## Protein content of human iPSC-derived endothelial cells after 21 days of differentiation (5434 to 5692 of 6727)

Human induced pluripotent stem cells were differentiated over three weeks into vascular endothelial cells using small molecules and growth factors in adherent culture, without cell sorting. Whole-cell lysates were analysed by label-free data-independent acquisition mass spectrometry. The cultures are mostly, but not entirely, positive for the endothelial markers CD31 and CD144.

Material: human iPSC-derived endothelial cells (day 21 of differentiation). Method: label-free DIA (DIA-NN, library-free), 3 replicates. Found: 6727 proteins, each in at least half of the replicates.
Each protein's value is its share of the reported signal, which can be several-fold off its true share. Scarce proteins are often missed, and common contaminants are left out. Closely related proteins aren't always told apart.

Rank,Gene name,Description,Share (ppm)
5434,CLDND1,Claudin domain-containing protein 1,5.2
5435,TMEM132A,Transmembrane protein 132A,5.2
5436,L1RE1,LINE-1 retrotransposable element ORF1 protein,5.2
5437,PTGS1,Prostaglandin G/H synthase 1,5.2
5438,UTP23,rRNA-processing protein UTP23 homolog,5.2
5439,CRTC3,CREB-regulated transcription coactivator 3,5.2
5440,MNAT1,CDK-activating kinase assembly factor MAT1,5.2
5441,IL36G,Interleukin-36 gamma,5.2
5442,YAP1,Transcriptional coactivator YAP1,5.2
5443,NSD1,"Histone-lysine N-methyltransferase, H3 lysine-36 specific",5.2
5444,CPXM1,Probable carboxypeptidase X1,5.2
5445,TMTC4/TMTC3,Protein O-mannosyl-transferase TMTC4,5.2
5446,DFFB,DNA fragmentation factor subunit beta,5.2
5447,GALT,Galactose-1-phosphate uridylyltransferase,5.2
5448,SLC35A1,CMP-sialic acid transporter,5.2
5449,TIMP2,Metalloproteinase inhibitor 2,5.2
5450,MANEA,"Glycoprotein endo-alpha-1,2-mannosidase",5.2
5451,MMP15,Matrix metalloproteinase-15,5.2
5452,WDR35,WD repeat-containing protein 35,5.2
5453,IFT46,Intraflagellar transport protein 46 homolog,5.2
5454,ELK3,ETS domain-containing protein Elk-3,5.2
5455,ATG12,Ubiquitin-like protein ATG12,5.2
5456,CCNT1/CCNT2,Cyclin-T1,5.1
5457,CA2,Carbonic anhydrase 2,5.1
5458,MIX23,Protein MIX23,5.1
5459,GPRIN3,G protein-regulated inducer of neurite outgrowth 3,5.1
5460,IVNS1ABP,Influenza virus NS1A-binding protein,5.1
5461,OSGEPL1,"tRNA N6-adenosine threonylcarbamoyltransferase, mitochondrial",5.1
5462,IL3RA,Interleukin-3 receptor subunit alpha,5.1
5463,CTCF,Transcriptional repressor CTCF,5.1
5464,MAD2L1,Mitotic spindle assembly checkpoint protein MAD2A,5.1
5465,CCNL2,Cyclin-L2,5.1
5466,CDK11A,Cyclin-dependent kinase 11A,5.1
5467,KIT,Mast/stem cell growth factor receptor Kit,5.1
5468,MPC1,Mitochondrial pyruvate carrier 1,5.1
5469,FCSK,L-fucose kinase,5.1
5470,THAP12,52 kDa repressor of the inhibitor of the protein kinase,5.1
5471,NFIC,Nuclear factor 1 C-type,5.1
5472,MIGA1,Mitoguardin 1,5.1
5473,MAP4K3,Mitogen-activated protein kinase kinase kinase kinase 3,5.1
5474,RLIG1,RNA ligase 1,5.1
5475,CIAO2A,Cytosolic iron-sulfur assembly component 2A,5.1
5476,KLHDC8B,Kelch domain-containing protein 8B,5.1
5477,ADNP2,Activity-dependent neuroprotector homeobox protein 2,5.1
5478,ERCC5,DNA excision repair protein ERCC-5,5.1
5479,SDK2,Protein sidekick-2,5.1
5480,SNX29,Sorting nexin-29,5.1
5481,FAM171A2/FAM171A1,Protein FAM171A2,5.1
5482,ELP2,Elongator complex protein 2,5.1
5483,ORC3,Origin recognition complex subunit 3,5.1
5484,PWWP2A,PWWP domain-containing protein 2A,5.1
5485,TNRC6B,Trinucleotide repeat-containing gene 6B protein,5.1
5486,CABCOCO1,Ciliary-associated calcium-binding coiled-coil protein 1,5.1
5487,LTV1,Protein LTV1 homolog,5
5488,PCMTD1,Protein-L-isoaspartate O-methyltransferase domain-containing protein 1,5
5489,NFYA,Nuclear transcription factor Y subunit alpha,5
5490,SMC2,Structural maintenance of chromosomes protein 2,5
5491,LPA,Apolipoprotein(a),5
5492,GTPBP8,GTP-binding protein 8,5
5493,TXNDC16,Thioredoxin domain-containing protein 16,5
5494,DCUN1D3,DCN1-like protein 3,5
5495,SLC7A11,Cystine/glutamate transporter,5
5496,MYO19,Unconventional myosin-XIX,5
5497,LRRC4B,Leucine-rich repeat-containing protein 4B,5
5498,VPS37A,Vacuolar protein sorting-associated protein 37A,5
5499,PARD3,Partitioning defective 3 homolog,5
5500,NFKBIB,NF-kappa-B inhibitor beta,5
5501,A2ML1,Alpha-2-macroglobulin-like protein 1,5
5502,TET1,Methylcytosine dioxygenase TET1,5
5503,MLPH,Melanophilin,5
5504,IREB2,Iron-responsive element-binding protein 2,5
5505,TOP3B,DNA topoisomerase 3-beta-1,5
5506,HSPA4L,Heat shock 70 kDa protein 4L,5
5507,ZSWIM8,Zinc finger SWIM domain-containing protein 8,5
5508,MIEF1,Mitochondrial ribosome and complex I assembly factor AltMIEF1,5
5509,CEP170B,Centrosomal protein of 170 kDa protein B,4.9
5510,TMEM200A,Transmembrane protein 200A,4.9
5511,KAT8,Histone acetyltransferase KAT8,4.9
5512,IFRD1,Interferon-related developmental regulator 1,4.9
5513,SUPT20H,Transcription factor SPT20 homolog,4.9
5514,DMWD,Dystrophia myotonica WD repeat-containing protein,4.9
5515,FBXW8,F-box/WD repeat-containing protein 8,4.9
5516,GLDC,"Glycine dehydrogenase (decarboxylating), mitochondrial",4.9
5517,GRN,Progranulin,4.9
5518,UQCC5,Ubiquinol-cytochrome c reductase complex assembly factor 5,4.9
5519,PLEKHG1,Pleckstrin homology domain-containing family G member 1,4.9
5520,RAPGEF1,Rap guanine nucleotide exchange factor 1,4.9
5521,KLC2,Kinesin light chain 2,4.9
5522,STK4,Serine/threonine-protein kinase 4,4.9
5523,MAP4K2,Mitogen-activated protein kinase kinase kinase kinase 2,4.9
5524,ZNF618,Zinc finger protein 618,4.9
5525,ZWILCH,Protein zwilch homolog,4.9
5526,SUMO1P1/SUMO1,Small ubiquitin-related modifier 5,4.9
5527,MTCL2,Microtubule cross-linking factor 2,4.9
5528,NDUFC2,NADH dehydrogenase [ubiquinone] 1 subunit C2,4.9
5529,MYORG,Myogenesis-regulating glycosidase,4.9
5530,CRIPT,Cysteine-rich PDZ-binding protein,4.9
5531,ARHGEF16,Rho guanine nucleotide exchange factor 16,4.9
5532,DUSP23,Dual specificity protein phosphatase 23,4.9
5533,ACOT2,"Acyl-coenzyme A thioesterase 2, mitochondrial",4.9
5534,BMP2K,BMP-2-inducible protein kinase,4.9
5535,ST3GAL2,"CMP-N-acetylneuraminate-beta-galactosamide-alpha-2,3-sialyltransferase 2",4.9
5536,ARB2A,Cotranscriptional regulator ARB2A,4.9
5537,HABP4,Intracellular hyaluronan-binding protein 4,4.9
5538,SH2B1,SH2B adapter protein 1,4.8
5539,PLS1,Plastin-1,4.8
5540,NPRL3,GATOR1 complex protein NPRL3,4.8
5541,CFAP157,Cilia- and flagella-associated protein 157,4.8
5542,INO80,Chromatin-remodeling ATPase INO80,4.8
5543,SEMA6B,Semaphorin-6B,4.8
5544,ENTPD6,Ectonucleoside triphosphate diphosphohydrolase 6,4.8
5545,CTU1,Cytoplasmic tRNA 2-thiolation protein 1,4.8
5546,MRM1,"rRNA methyltransferase 1, mitochondrial",4.8
5547,PTPN21,Tyrosine-protein phosphatase non-receptor type 21,4.8
5548,PGGHG,Protein-glucosylgalactosylhydroxylysine glucosidase,4.8
5549,PLEKHA3,Pleckstrin homology domain-containing family A member 3,4.8
5550,SIPA1L1,Signal-induced proliferation-associated 1-like protein 1,4.8
5551,TRMT61A,tRNA (adenine(58)-N(1))-methyltransferase catalytic subunit TRMT61A,4.8
5552,FBXW11,F-box/WD repeat-containing protein 11,4.8
5553,MAFF,Transcription factor MafF,4.8
5554,CEP135,Centrosomal protein of 135 kDa,4.8
5555,DMXL1,DmX-like protein 1,4.8
5556,PHF8,Histone lysine demethylase PHF8,4.8
5557,PLPP4,Phospholipid phosphatase 4,4.8
5558,DBI,Acyl-CoA-binding protein,4.8
5559,JAK2,Tyrosine-protein kinase JAK2,4.8
5560,C9orf78,Splicing factor C9orf78,4.8
5561,BIRC2,Baculoviral IAP repeat-containing protein 2,4.8
5562,ST6GAL2,"Beta-galactoside alpha-2,6-sialyltransferase 2",4.7
5563,C7orf25,UPF0415 protein C7orf25,4.7
5564,CELSR2,Cadherin EGF LAG seven-pass G-type receptor 2,4.7
5565,KLHDC4,Kelch domain-containing protein 4,4.7
5566,USP32,Ubiquitin carboxyl-terminal hydrolase 32,4.7
5567,C3,Complement C3,4.7
5568,ATG13,Autophagy-related protein 13,4.7
5569,ABCB8,Mitochondrial potassium channel ATP-binding subunit,4.7
5570,ARL6,ADP-ribosylation factor-like protein 6,4.7
5571,UNC13B,Protein unc-13 homolog B,4.7
5572,CHAF1B,Chromatin assembly factor 1 subunit B,4.7
5573,TRIM4,E3 ubiquitin-protein ligase TRIM4,4.7
5574,NOS3,Nitric oxide synthase 3,4.7
5575,ARHGAP21,Rho GTPase-activating protein 21,4.7
5576,STARD3,StAR-related lipid transfer protein 3,4.7
5577,PCBD2,Pterin-4-alpha-carbinolamine dehydratase 2,4.7
5578,TMEM134,Transmembrane protein 134,4.7
5579,STRADA,STE20-related kinase adapter protein alpha,4.7
5580,TTC9C,Tetratricopeptide repeat protein 9C,4.7
5581,MAMDC2,MAM domain-containing protein 2,4.7
5582,DCLK2,Serine/threonine-protein kinase DCLK2,4.7
5583,BECN1,Beclin-1,4.7
5584,SRSF12,Serine/arginine-rich splicing factor 12,4.7
5585,ORC2,Origin recognition complex subunit 2,4.7
5586,ACVR1,Activin receptor type-1,4.7
5587,SULF2,Extracellular sulfatase Sulf-2,4.7
5588,SETD2,Histone-lysine N-methyltransferase SETD2,4.7
5589,DMXL2,DmX-like protein 2,4.7
5590,KDM6A,Lysine-specific demethylase 6A,4.6
5591,PLSCR4,Phospholipid scramblase 4,4.6
5592,MYOZ2,Myozenin-2,4.6
5593,MAP2K7,Dual specificity mitogen-activated protein kinase kinase 7,4.6
5594,KLHL36,Kelch-like protein 36,4.6
5595,CUEDC1,CUE domain-containing protein 1,4.6
5596,RHBDF2,Inactive rhomboid protein 2,4.6
5597,SLC26A11,Sodium-independent sulfate anion transporter,4.6
5598,WDSUB1,"WD repeat, SAM and U-box domain-containing protein 1",4.6
5599,CACHD1,VWFA and cache domain-containing protein 1,4.6
5600,DGKZ,Diacylglycerol kinase zeta,4.6
5601,TDRD7,Tudor domain-containing protein 7,4.6
5602,IRF6,Interferon regulatory factor 6,4.6
5603,MGA,MAX gene-associated protein,4.6
5604,SLC25A35,Solute carrier family 25 member 35,4.6
5605,TAF4,Transcription initiation factor TFIID subunit 4,4.6
5606,SPDL1,Protein Spindly,4.6
5607,COA3,"Cytochrome c oxidase assembly factor 3 homolog, mitochondrial",4.6
5608,DGKH,Diacylglycerol kinase eta,4.6
5609,TRAPPC10,Trafficking protein particle complex subunit 10,4.6
5610,TXN2,"Thioredoxin, mitochondrial",4.6
5611,ZNF579,Zinc finger protein 579,4.6
5612,SUZ12,Polycomb protein SUZ12,4.6
5613,PCGF1,Polycomb group RING finger protein 1,4.6
5614,TANGO6,Transport and Golgi organization protein 6 homolog,4.6
5615,HAUS6,HAUS augmin-like complex subunit 6,4.6
5616,FGD6,"FYVE, RhoGEF and PH domain-containing protein 6",4.6
5617,NBEAL2,Neurobeachin-like protein 2,4.6
5618,JAZF1,Juxtaposed with another zinc finger protein 1,4.6
5619,FBRS,Probable fibrosin-1,4.6
5620,EZH2,Histone-lysine N-methyltransferase EZH2,4.6
5621,CAMKV,CaM kinase-like vesicle-associated protein,4.6
5622,ASAP1,"Arf-GAP with SH3 domain, ANK repeat and PH domain-containing protein 1",4.6
5623,HDHD3,Haloacid dehalogenase-like hydrolase domain-containing protein 3,4.5
5624,NCKAP5L,Nck-associated protein 5-like,4.5
5625,MTHFS,5-formyltetrahydrofolate cyclo-ligase,4.5
5626,NATD1,Protein NATD1,4.5
5627,CD34,Hematopoietic progenitor cell antigen CD34,4.5
5628,BRD3,Bromodomain-containing protein 3,4.5
5629,VEZT,Vezatin,4.5
5630,ARL6IP6,ADP-ribosylation factor-like protein 6-interacting protein 6,4.5
5631,PRTFDC1,Phosphoribosyltransferase domain-containing protein 1,4.5
5632,SLC37A3,Sugar phosphate exchanger 3,4.5
5633,CRYBG3,Very large A-kinase anchor protein,4.5
5634,PLXNB1,Plexin-B1,4.5
5635,SLC39A9,Zinc transporter ZIP9,4.5
5636,CIBAR1,CBY1-interacting BAR domain-containing protein 1,4.5
5637,PATZ1,"POZ-, AT hook-, and zinc finger-containing protein 1",4.5
5638,AP4B1,AP-4 complex subunit beta-1,4.5
5639,AKR1B15/AKR1B1,Aldo-keto reductase family 1 member B15,4.5
5640,GGT5,Glutathione hydrolase 5 proenzyme,4.5
5641,TMEM223,Transmembrane protein 223,4.5
5642,TUT4,Terminal uridylyltransferase 4,4.5
5643,UNC119,Protein unc-119 homolog A,4.5
5644,SGMS1,Phosphatidylcholine:ceramide cholinephosphotransferase 1,4.5
5645,KMT2A,Histone-lysine N-methyltransferase 2A,4.5
5646,CCDC12,Coiled-coil domain-containing protein 12,4.5
5647,STX10,Syntaxin-10,4.5
5648,RTN4IP1,"NAD(P)H oxidoreductase RTN4IP1, mitochondrial",4.5
5649,FAM98C,Protein FAM98C,4.5
5650,TANGO2,Transport and Golgi organization protein 2 homolog,4.4
5651,C1GALT1,Glycoprotein-N-acetylgalactosamine 3-beta-galactosyltransferase 1,4.4
5652,PHKG2,"Phosphorylase b kinase gamma catalytic chain, liver/testis isoform",4.4
5653,SEL1L3,Protein sel-1 homolog 3,4.4
5654,RALGAPA1,Ral GTPase-activating protein subunit alpha-1,4.4
5655,LYSMD1,LysM and putative peptidoglycan-binding domain-containing protein 1,4.4
5656,SBF2,Myotubularin-related protein 13,4.4
5657,MON1A,Vacuolar fusion protein MON1 homolog A,4.4
5658,NCAPG,Condensin complex subunit 3,4.4
5659,C15orf40,UPF0235 protein C15orf40,4.4
5660,DHODH,"Dihydroorotate dehydrogenase (quinone), mitochondrial",4.4
5661,CHD9/CHD8/CHD7,Chromodomain-helicase-DNA-binding protein 9,4.4
5662,TACC2,Transforming acidic coiled-coil-containing protein 2,4.4
5663,R3HCC1,R3H and coiled-coil domain-containing protein 1,4.4
5664,NSRP1,Nuclear speckle splicing regulatory protein 1,4.4
5665,NDUFAF6,"NADH dehydrogenase (ubiquinone) complex I, assembly factor 6",4.4
5666,CEP44,Centrosomal protein of 44 kDa,4.4
5667,NR2C2,Nuclear receptor subfamily 2 group C member 2,4.4
5668,SLC4A2,Anion exchange protein 2,4.4
5669,CLYBL,"Citramalyl-CoA lyase, mitochondrial",4.4
5670,SMAD1,Mothers against decapentaplegic homolog 1,4.4
5671,SLC26A6,Solute carrier family 26 member 6,4.4
5672,HMGCR,3-hydroxy-3-methylglutaryl-coenzyme A reductase,4.4
5673,DCP1A,mRNA-decapping enzyme 1A,4.4
5674,ENTPD7,Ectonucleoside triphosphate diphosphohydrolase 7,4.4
5675,STIM2,Stromal interaction molecule 2,4.4
5676,SINHCAF,SIN3-HDAC complex-associated factor,4.3
5677,GMFG/GMFB,Glia maturation factor gamma,4.3
5678,CARNMT1,Carnosine N-methyltransferase,4.3
5679,COA6,Cytochrome c oxidase assembly factor 6 homolog,4.3
5680,RANBP10,Ran-binding protein 10,4.3
5681,ATXN1L,Ataxin-1-like,4.3
5682,PCNT,Pericentrin,4.3
5683,SPATA18,Mitochondria-eating protein,4.3
5684,ING5,Inhibitor of growth protein 5,4.3
5685,ADH7,All-trans-retinol dehydrogenase [NAD(+)] ADH7,4.3
5686,CA8,Carbonic anhydrase-related protein,4.3
5687,KMT2C,Histone-lysine N-methyltransferase 2C,4.3
5688,MIOS,GATOR2 complex protein MIOS,4.3
5689,RAI1,Retinoic acid-induced protein 1,4.3
5690,DERPC,Decreased expression in renal and prostate cancer protein,4.3
5691,SPEN,Msx2-interacting protein,4.3
5692,LIMK1,LIM domain kinase 1,4.3